Flagellar hook-basal body complex protein FlhP (flhP), Bacillus subtilis

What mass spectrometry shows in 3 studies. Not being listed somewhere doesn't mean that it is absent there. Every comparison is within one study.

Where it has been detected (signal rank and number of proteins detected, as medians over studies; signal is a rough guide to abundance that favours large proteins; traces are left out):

cultured cells — rank 1100 of 1800 (1 study)
pellicle biofilm — rank 1700 of 2500 (1 study)

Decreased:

3% ethanol (60 min) vs untreated, in Bacillus subtilis PY79 wild-type cells: 2.4-fold (n=3)
3% ethanol (60 min) vs untreated, in stressosome deletion strain, in Bacillus subtilis PY79 cells with clean deletion of rsbRA-rsbS and all other stressosome components: 1.9-fold (n=3)
3% ethanol (60 min) vs untreated, in rsbRA/rsbS stop-codon strain, in Bacillus subtilis PY79 cells with stop codons in rsbRA and rsbS and deletion of other stressosome components: 1.5-fold (n=3)
20 h vs 8 h of biofilm growth, in pellicle biofilm of Bacillus subtilis NCIB 3610: 16-fold (n=3)
32 h vs 8 h of biofilm growth, in pellicle biofilm of Bacillus subtilis NCIB 3610: 25-fold (n=3)